# PHG228, Universal stress protein in Cupriavidus necator [Q7WXA8]

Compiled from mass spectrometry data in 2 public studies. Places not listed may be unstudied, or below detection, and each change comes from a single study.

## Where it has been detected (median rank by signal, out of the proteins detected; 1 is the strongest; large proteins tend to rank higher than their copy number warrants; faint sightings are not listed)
* cultured cells — #1300 of 3100 (2 studies, 430 to 2100)

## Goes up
* Cupriavidus necator H16 cells from substrate-limited chemostats | dilution rate 0.25 per h vs 0.05 per h, both fructose-limited | 6.9× (n=4)
* Cupriavidus necator H16 cells from substrate-limited chemostats | dilution rate 0.25 per h vs 0.05 per h, both formate-limited | 6.5× (n=4)

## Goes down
* Cupriavidus necator H16 strain 2071 autotrophic cultures | 5% CO2 vs 0.05% CO2 | 3.2× (n=3)